nup93, Nuclear pore complex protein Nup93, Xenopus laevis

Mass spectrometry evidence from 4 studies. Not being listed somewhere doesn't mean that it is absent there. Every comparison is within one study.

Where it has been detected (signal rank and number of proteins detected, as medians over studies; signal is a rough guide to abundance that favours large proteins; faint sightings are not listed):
- oocytes	#1000 of 5100 (1 study)

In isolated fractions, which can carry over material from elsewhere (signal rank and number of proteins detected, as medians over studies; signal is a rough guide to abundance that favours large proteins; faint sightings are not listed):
- egg extract, chromatin	#140 of 840 (2 studies, 17 to 270)

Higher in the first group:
- Ran-L43E and PEG 3350 (lamin assembly conditions) vs buffer only — sucrose gradient fraction 10 of interphase egg extract from Xenopus laevis — 8.2-fold (n=3)

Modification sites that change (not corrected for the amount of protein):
- S80 phosphorylation (Q7ZX96): Gwl depletion vs control antibody, 4 h after germinal vesicle breakdown — progesterone-matured Xenopus laevis oocytes injected with HA-TRIM21 mRNA — quantified only in control GVBD+4h (n=5)